**Uncharacterized protein (TGGT1_314480), Toxoplasma gondii [transcript=TGGT1_314480-t26_1]**

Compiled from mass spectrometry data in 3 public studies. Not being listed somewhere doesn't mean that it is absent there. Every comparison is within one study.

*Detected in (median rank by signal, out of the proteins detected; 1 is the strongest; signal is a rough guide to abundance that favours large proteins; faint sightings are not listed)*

  tachyzoites  no. 1100 of 4800 (2 studies, 970 to 1100)
  cultured cells  no. 1300 of 2600 (1 study)

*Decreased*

  iron depletion (deferoxamine) vs control, in Toxoplasma gondii GT1 tachyzoites purified from infected human foreskin fibroblast cultures: 1.7× (n=3)